== RPF2, Ribosome production factor 2 homolog, Sus scrofa ==

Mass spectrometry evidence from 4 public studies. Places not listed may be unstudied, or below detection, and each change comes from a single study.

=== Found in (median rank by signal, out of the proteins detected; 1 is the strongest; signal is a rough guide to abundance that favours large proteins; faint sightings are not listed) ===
- pancreas	no. 1900 of 6900 (1 study)
- pancreatic ductal organoids	no. 2600 of 8300 (1 study)
- cecum	no. 2400 of 3500 (1 study)
- lung	no. 3500 of 6100 (1 study)